## PC 27:0

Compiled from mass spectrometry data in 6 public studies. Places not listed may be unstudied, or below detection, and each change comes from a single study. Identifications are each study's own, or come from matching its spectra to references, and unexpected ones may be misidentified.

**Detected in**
  HEK293 cells (Homo sapiens) [1 study]
  MIA PaCa-2 cells (Homo sapiens) [1 study]
  kidney (Mus musculus) [1 study]
  distal colon (Rattus norvegicus) [1 study]
  colon (Rattus norvegicus) [1 study]
  intestinal neoplasm (Rattus norvegicus) [1 study]

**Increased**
  lauric acid-rich diet vs normal chow, both with vehicle, in plasma of female mice with experimental autoimmune encephalomyelitis: 67-fold (n=9)